**ENTPD5 Ectonucleoside triphosphate diphosphohydrolase 5 in Gallus gallus**

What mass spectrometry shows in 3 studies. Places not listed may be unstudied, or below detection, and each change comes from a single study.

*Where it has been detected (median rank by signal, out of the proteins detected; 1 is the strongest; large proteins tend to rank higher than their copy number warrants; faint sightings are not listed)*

liver | rank 1100 of 5300 (1 study)

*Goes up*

chondrogenic micromass cultures from chicken embryonic limb bud chondroprogenitor cells | day 15 vs day 1 of chondrogenic culture | 4.2x (n=3)
chondrogenic micromass cultures from chicken embryonic limb bud chondroprogenitor cells | day 6 vs day 1 of chondrogenic culture | 3x (n=3)

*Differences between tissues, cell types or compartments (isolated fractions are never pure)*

Gallus gallus embryo cells | migrasomes (collagen) vs cell body | 2.6x higher (n=3)